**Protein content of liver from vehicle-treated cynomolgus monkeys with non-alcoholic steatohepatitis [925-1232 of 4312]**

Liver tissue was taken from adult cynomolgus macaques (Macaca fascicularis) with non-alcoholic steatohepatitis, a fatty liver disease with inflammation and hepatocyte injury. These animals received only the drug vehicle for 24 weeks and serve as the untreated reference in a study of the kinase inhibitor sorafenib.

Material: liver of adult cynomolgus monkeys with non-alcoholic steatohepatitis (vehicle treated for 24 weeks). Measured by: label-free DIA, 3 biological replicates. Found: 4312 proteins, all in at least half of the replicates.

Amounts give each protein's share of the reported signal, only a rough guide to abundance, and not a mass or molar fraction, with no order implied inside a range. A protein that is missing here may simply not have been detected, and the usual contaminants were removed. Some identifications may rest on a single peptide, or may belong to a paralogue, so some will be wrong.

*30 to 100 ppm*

| Id | Name |
| --- | --- |
| A0A2K5TJQ0 | Mitochondrial import inner membrane translocase subunit TIM44 |
| A0A2K5TLJ7 | Tubulin-specific chaperone A |
| A0A2K5TN05 | Peptidylprolyl isomerase |
| A0A2K5TP90 | Ig-like domain-containing protein |
| A0A2K5TS24 | NADH dehydrogenase [ubiquinone] 1 beta subcomplex subunit 8, mitochondrial |
| A0A2K5TU71 | Ribulose-phosphate 3-epimerase |
| A0A2K5TVD2 | Sorcin |
| A0A2K5TWW0 | Secreted protein |
| A0A2K5TZY3 | Complement factor B |
| A0A2K5UCP2 | 40S ribosomal protein S24 |
| A0A2K5UMT9 | Ig-like domain-containing protein |
| A0A2K5UPA8 | Ig-like domain-containing protein |
| A0A2K5UUV7 | cAMP-dependent protein kinase type I-alpha regulatory subunit |
| A0A2K5UUX2 | Tr-type G domain-containing protein |
| A0A2K5UVF2 | T-complex protein 1 subunit delta |
| A0A2K5UZ19 | RRM domain-containing protein |
| A0A2K5UZ30 | UV excision repair protein RAD23 |
| A0A2K5V1K8 | Small ubiquitin-related modifier |
| A0A2K5V616 | ZnF_CDGSH domain-containing protein |
| A0A2K5V8T5 | Septin-type G domain-containing protein |
| A0A2K5V908 | Sm domain-containing protein |
| A0A2K5VCV5 | Uncharacterized protein |
| A0A2K5VFJ9 | Pyruvate dehydrogenase E1 component subunit alpha |
| A0A2K5VGS3 | Nucleophosmin |
| A0A2K5VHK9 | Annexin |
| A0A2K5VTU2 | CCDC92 domain-containing protein |
| A0A2K5VYC0 | Septin-type G domain-containing protein |
| A0A2K5VYV7 | PITH domain-containing protein |
| A0A2K5W6W7 | Calcium load-activated calcium channel |
| A0A2K5W7F3 | AAA domain-containing protein |
| A0A2K5W8Z2 | Epimerase domain-containing protein |
| A0A2K5WAC5 | Uncharacterized protein |
| A0A2K5WBA7 | 26S proteasome non-ATPase regulatory subunit 5 |
| A0A2K5WD70 | Beta-hexosaminidase |
| A0A2K5X0H2 | Sulfotransferase |
| A1BG | Ig-like domain-containing protein |
| AACS | Acetoacetyl-CoA synthetase |
| ABHD10 | AB hydrolase-1 domain-containing protein |
| ACACB | Uncharacterized protein |
| ACP2 | Lysosomal acid phosphatase |
| ACTN1 | Alpha-actinin-1 |
| ACTR1A | Alpha-centractin |
| ACTR3 | Uncharacterized protein |
| ADI1 | 1,2-dihydroxy-3-keto-5-methylthiopentene dioxygenase |
| ADSSL1 | Adenylosuccinate synthetase |
| AFMID | Kynurenine formamidase |
| ALDH1B1 | Aldedh domain-containing protein |
| AMACR | Uncharacterized protein |
| ANAPC2 | CULLIN_2 domain-containing protein |
| AP1B1 | AP complex subunit beta |
| AP2A1 | AP-2 complex subunit alpha |
| APRT | Pribosyltran domain-containing protein |
| ARHGDIA | Rho GDP-dissociation inhibitor 1 |
| ARHGEF12 | Uncharacterized protein |
| ARL8B | ADP-ribosylation factor-like protein 8B |
| ARPC2 | Arp2/3 complex 34 kDa subunit |
| ATL3 | GB1/RHD3-type G domain-containing protein |
| ATP1B1 | Sodium/potassium-transporting ATPase subunit beta-1 |
| AUH | Uncharacterized protein |
| AZU1 | Peptidase S1 domain-containing protein |
| BDH2 | Uncharacterized protein |
| BLMH | Uncharacterized protein |
| BPNT1 | Uncharacterized protein |
| CAMP | Cathelicidin antimicrobial peptide |
| CAPN1 | Calpain-1 catalytic subunit |
| CAPZA2 | F-actin-capping protein subunit alpha |
| CDC37 | Uncharacterized protein |
| CFH | Uncharacterized protein |
| CLIC4 | Chloride intracellular channel protein |
| COL18A1 | FZ domain-containing protein |
| COPG1 | Coatomer subunit gamma |
| CP | Uncharacterized protein |
| CPNE3 | Uncharacterized protein |
| CTNND1 | Uncharacterized protein |
| CTSC | Dipeptidyl peptidase 1 |
| CTSF | Uncharacterized protein |
| CYC1 | Uncharacterized protein |
| CYP | Cytochrome P450 |
| CYP4V2 | Uncharacterized protein |
| DHCR7 | Uncharacterized protein |
| DHTKD1 | Transket_pyr domain-containing protein |
| DIXDC1 | Acetyltransferase component of pyruvate dehydrogenase complex |
| DNAJC3 | Uncharacterized protein |
| DPM1 | Dolichol-phosphate mannosyltransferase subunit 1 |
| DPP3 | Dipeptidyl peptidase 3 |
| ECHDC1 | Uncharacterized protein |
| EGM_00104 | Ubiquitin-like protein ISG15 |
| EGM_00316 | Basement membrane-specific heparan sulfate proteoglycan core protein |
| EGM_00703 | Cytochrome P450 2J2 |
| EGM_00739 | Guanine nucleotide-binding protein subunit gamma |
| EGM_00849 | Aldo_ket_red domain-containing protein |
| EGM_00908 | Proteasome subunit alpha type |
| EGM_00974 | small monomeric GTPase |
| EGM_01008 | FMN hydroxy acid dehydrogenase domain-containing protein |
| EGM_01251 | Pentaxin |
| EGM_02152 | Glutathione synthetase |
| EGM_02570 | Complex III subunit 9 |
| EGM_02927 | Lysophospholipid acyltransferase 5 |
| EGM_02931 | Cellular retinol-binding protein III |
| EGM_03035 | Rho GDP-dissociation inhibitor 2 |
| EGM_03468 | Cullin-associated and neddylation-dissociated protein 1 |
| EGM_03637 | Leukotriene A(4) hydrolase |
| EGM_04346 | NTP_transferase domain-containing protein |
| EGM_04499 | Septin-type G domain-containing protein |
| EGM_04635 | small monomeric GTPase |
| EGM_05145 | Ig-like domain-containing protein |
| EGM_05656 | NADH dehydrogenase [ubiquinone] iron-sulfur protein 3, mitochondrial |
| EGM_05788 | Oxidoreductase HTATIP2 |
| EGM_05923 | Hemopexin |
| EGM_06680 | Ras-related protein Rab-14 |
| EGM_06718 | Haloacid dehalogenase-like hydrolase domain-containing protein 3 |
| EGM_07026 | Plasminogen receptor with a C-terminal lysine |
| EGM_07033 | RNA 3'-terminal phosphate cyclase-like protein |
| EGM_07092 | Retinoid-related orphan receptor-beta |
| EGM_07163 | Isoleucyl-tRNA synthetase, cytoplasmic |
| EGM_07279 | Arachidonate 15-lipoxygenase |
| EGM_07339 | Asialoglycoprotein receptor 2 |
| EGM_07827 | Proteasome subunit beta |
| EGM_07988 | Anion exchange protein |
| EGM_08843 | Immediate early response 3-interacting protein 1 |
| EGM_09030 | Ubiquinol-cytochrome c reductase complex 6.4 kDa protein |
| EGM_09067 | Guanine nucleotide-binding protein subunit alpha-11 |
| EGM_09949 | L-fucose dehydrogenase |
| EGM_10070 | Protein phosphatase 2 scaffold subunit Aalpha |
| EGM_10483 | Transcriptional adapter 3-like protein |
| EGM_10653 | Aa_trans domain-containing protein |
| EGM_11087 | Serotransferrin |
| EGM_11507 | ATP-binding cassette sub-family C member 6 |
| EGM_11647 | Selenide, water dikinase 2 |
| EGM_12028 | Cytochrome c oxidase subunit 4 |
| EGM_12423 | Mitochondrial fission 1 protein |
| EGM_13089 | AIG1-type G domain-containing protein |
| EGM_13253 | Thiopurine S-methyltransferase |
| EGM_13307 | Histone H1b |
| EGM_14190 | Proteasome subunit beta |
| EGM_14401 | General vesicular transport factor p115 |
| EGM_14463 | Sulfotransferase |
| EGM_14618 | Aminopeptidase |
| EGM_15961 | N-acetylgalactosamine kinase |
| EGM_15981 | Ubiquitous tropomodulin |
| EGM_16445 | Proteasome subunit beta |
| EGM_16570 | Trafficking protein particle complex subunit 6B |
| EGM_16604 | ADP-ribosylation factor 6 |
| EGM_16789 | Prostaglandin reductase 2 |
| EGM_16969 | Cytoplasmic dynein 1 heavy chain 1 |
| EGM_17357 | CRAL-TRIO domain-containing protein |
| EGM_17690 | GDP-L-fucose synthase |
| EGM_17846 | C-type lectin domain family 13 member D-like protein |
| EGM_18157 | Transcription factor A, mitochondrial |
| EGM_18741 | 3-beta-hydroxysteroid-Delta(8), Delta(7)-isomerase |
| EGM_19577 | Proteasome subunit alpha type |
| EGM_19855 | Aminotran_1_2 domain-containing protein |
| EGM_21179 | Pyridoxine-5'-phosphate oxidase |
| EHD3 | Uncharacterized protein |
| EIF3A | Eukaryotic translation initiation factor 3 subunit A |
| EIF3E | Eukaryotic translation initiation factor 3 subunit E |
| EIF4B | RRM domain-containing protein |
| EIF4E | Uncharacterized protein |
| ELANE | Peptidase S1 domain-containing protein |
| ENDOG | Uncharacterized protein |
| ENPP1 | Uncharacterized protein |
| ENTPD8 | Uncharacterized protein |
| EPRS | Bifunctional glutamate/proline--tRNA ligase |
| ESRRB | Uncharacterized protein |
| ETF1 | eRF1_1 domain-containing protein |
| FABP1 | FABP domain-containing protein |
| FKBP11 | Peptidylprolyl isomerase |
| FKBP4 | Peptidylprolyl isomerase |
| FUBP3 | Uncharacterized protein |
| FUOM | Uncharacterized protein |
| G7P812 | Ribosomal_L23eN domain-containing protein |
| G7PB96 | Macaca fascicularis brain cDNA clone: QbsB-10232, similar to human sulfide quinone reductase-like (yeast) (SQRDL), mRNA, RefSeq: NM_021199.1 |
| G7PCR3 | Derlin |
| G7PHD3 | Ig-like domain-containing protein |
| G7PLE1 | Large ribosomal subunit protein eL43 |
| G7PXR7 | Ig-like domain-containing protein |
| G8F5C0 | Heterogeneous nuclear ribonucleoprotein A1 |
| GK | Uncharacterized protein |
| GLDC | Glycine cleavage system P protein |
| GLYCTK | Glycerate kinase |
| HECTD3 | Uncharacterized protein |
| HIBCH | 3-hydroxyisobutyryl-CoA hydrolase, mitochondrial |
| HIST1H1B | H15 domain-containing protein |
| HNRNPD | Uncharacterized protein |
| HNRNPL | Uncharacterized protein |
| HNRNPM | Uncharacterized protein |
| HNRNPU | Uncharacterized protein |
| HSD17B2 | 17-beta hydroxysteroid dehydrogenase 2 |
| I7G373 | Macaca fascicularis brain cDNA clone: QorA-11309, similar to human splicing factor, arginine/serine-rich 2 (SFRS2), mRNA, RefSeq: NM_003016.1 |
| I7G7U1 | Macaca fascicularis brain cDNA clone: QbsB-10932, similar to human proteasome (prosome, macropain) 26S subunit, ATPase, 5(PSMC5), mRNA, RefSeq: NM_002805.4 |
| I7G991 | Macaca fascicularis brain cDNA clone: QorA-11042, similar to human CGI-49 protein (CGI-49), mRNA, RefSeq: NM_016002.1 |
| I7GGZ7 | UBIQUITIN_CONJUGAT_2 domain-containing protein |
| I7GN79 | Junctional adhesion molecule A |
| I7GPI6 | Macaca fascicularis brain cDNA clone: QtrA-16994, similar to human DnaJ (Hsp40) homolog, subfamily A, member 2 (DNAJA2), mRNA, RefSeq: NM_005880.2 |
| IAH1 | SGNH_hydro domain-containing protein |
| ILVBL | Uncharacterized protein |
| ITIH2 | Uncharacterized protein |
| KARS | Lysine--tRNA ligase |
| KHSRP | Uncharacterized protein |
| KPNB1 | Importin N-terminal domain-containing protein |
| LACTB | Uncharacterized protein |
| LGMN | Legumain |
| LONP1 | Lon protease homolog, mitochondrial |
| LRP1 | Uncharacterized protein |
| LRRC47 | Leucine rich repeat containing 47 |
| LSM3 | U6 snRNA-associated Sm-like protein LSm3 |
| LYZ | Lysozyme |
| Mafa-A1 | MHC class I antigen heavy chain |
| Mafa-B | MHC class I protein |
| MAGT1 | Uncharacterized protein |
| MAPK15 | Mitogen-activated protein kinase |
| MCCC1 | Uncharacterized protein |
| MCCC2 | Uncharacterized protein |
| MTHFD1 | C-1-tetrahydrofolate synthase, cytoplasmic |
| MTOR | Serine/threonine-protein kinase mTOR |
| MYL3 | Uncharacterized protein |
| MYO1B | Uncharacterized protein |
| MYO5C | Uncharacterized protein |
| NDUFA13 | NADH dehydrogenase [ubiquinone] 1 alpha subcomplex subunit 13 |
| NDUFA2 | NADH dehydrogenase [ubiquinone] 1 alpha subcomplex subunit 2 |
| NONO | Uncharacterized protein |
| NUDT5 | Nudix hydrolase domain-containing protein |
| NUP93 | Nuclear pore complex protein Nup93 |
| PA2G4 | Macaca fascicularis brain cDNA clone: QmoA-12039, similar to human proliferation-associated 2G4, 38kDa (PA2G4), mRNA, RefSeq: NM_006191.1 |
| PAPSS2 | Uncharacterized protein |
| PCBP2 | Poly(rC) binding protein 2 |
| PCK1 | Uncharacterized protein |
| PCMT1 | Protein-L-isoaspartate(D-aspartate) O-methyltransferase |
| PDLIM2 | PDZ and LIM domain protein 2 |
| PDLIM5 | Uncharacterized protein |
| PDZK1 | Uncharacterized protein |
| PEMT | Phosphatidylethanolamine N-methyltransferase |
| PGM3 | Phosphoacetylglucosamine mutase |
| PITPNB | Uncharacterized protein |
| PLEC | Uncharacterized protein |
| PMM2 | Phosphomannomutase 2 |
| PRKACA | Uncharacterized protein |
| PRKCSH | EF-hand domain-containing protein |
| PRKDC | Uncharacterized protein |
| PRPF6 | Uncharacterized protein |
| PSMA7 | Proteasome subunit alpha type |
| PSMD2 | 26S proteasome non-ATPase regulatory subunit 2 |
| PSMD8 | PCI domain-containing protein |
| PTPA | Serine/threonine-protein phosphatase 2A activator |
| Q25N99 | Macaca fascicularis brain cDNA clone: QorA-11477, similar to human glutaredoxin (thioltransferase) (GLRX), mRNA, RefSeq: NM_002064.1 |
| Q4R4H6 | Brain cDNA, clone: QflA-11253, similar to human actin, gamma 1 (ACTG1) |
| Q4R5N5 | Serine/threonine-protein phosphatase |
| Q4R5N7 | Actin-related protein 2/3 complex subunit 5 |
| Q6XMN2 | C4 |
| RAB11FIP1 | Uncharacterized protein |
| RAB43 | Uncharacterized protein |
| RALB | Ras-related protein Ral-B |
| RALY | RRM domain-containing protein |
| RBM12 | C2 domain-containing protein |
| RIOK2 | RIO domain-containing protein |
| RRAS | Uncharacterized protein |
| RTCB | RNA-splicing ligase RtcB homolog |
| S100A9 | Protein S100 |
| SAA4 | Serum amyloid A protein |
| SAT2 | N-acetyltransferase domain-containing protein |
| SCARB1 | Uncharacterized protein |
| SDS | PALP domain-containing protein |
| SEC13 | WD_REPEATS_REGION domain-containing protein |
| SEC14L4 | Uncharacterized protein |
| SEC61B | Protein transport protein Sec61 subunit beta |
| SEC61G | Uncharacterized protein |
| SERPINA3 | SERPIN domain-containing protein |
| SKIC8 | WD_REPEATS_REGION domain-containing protein |
| SLC27A2 | Uncharacterized protein |
| SLC2A2 | MFS domain-containing protein |
| SLCO1B3 | Solute carrier organic anion transporter family member 1B3 |
| SNRPD2 | Small nuclear ribonucleoprotein Sm D2 |
| SPCS2 | Signal peptidase complex subunit 2 |
| SPCS3 | Signal peptidase complex subunit 3 |
| SRSF6 | Uncharacterized protein |
| STAM2 | Uncharacterized protein |
| STOML2 | PHB domain-containing protein |
| STRBP | Uncharacterized protein |
| STT3B | Uncharacterized protein |
| STXBP5 | Uncharacterized protein |
| SUB1 | Activated RNA polymerase II transcriptional coactivator p15 |
| SULT1C4 | Sulfotransferase 1C4 |
| SYNJ2BP | PDZ domain-containing protein |
| SYPL1 | MARVEL domain-containing protein |
| TARS | AA_TRNA_LIGASE_II domain-containing protein |
| TFR2 | Uncharacterized protein |
| THNSL1 | Threonine synthase-like 1 |
| THOP1 | Peptidase_M3 domain-containing protein |
| TIMM8A | zf-Tim10_DDP domain-containing protein |
| TLN2 | Uncharacterized protein |
| TMED10 | GOLD domain-containing protein |
| TMEM258 | Dolichyl-diphosphooligosaccharide-protein glycosyltransferase subunit TMEM258 |
| TOMM70 | TPR_REGION domain-containing protein |
| TPM1 | Uncharacterized protein |
| TPM1 | Uncharacterized protein |
| TPP1 | Tripeptidyl-peptidase 1 |
| TRAP1 | HATPase_c domain-containing protein |
| TSPO | Uncharacterized protein |
| TTPA | CRAL-TRIO domain-containing protein |
| TTR | Transthyretin |
| TXNDC12 | Thioredoxin domain-containing protein |
| UBA1 | UBA_e1_C domain-containing protein |
| UBE2R2 | UBIQUITIN_CONJUGAT_2 domain-containing protein |
| UFM1 | Ubiquitin-fold modifier 1 |
| UGT2B30 | UDP-glucuronosyltransferase 2B30 |
| VNN1 | CN hydrolase domain-containing protein |
| YWHAQ | 14_3_3 domain-containing protein |
| ZADH2 | PKS_ER domain-containing protein |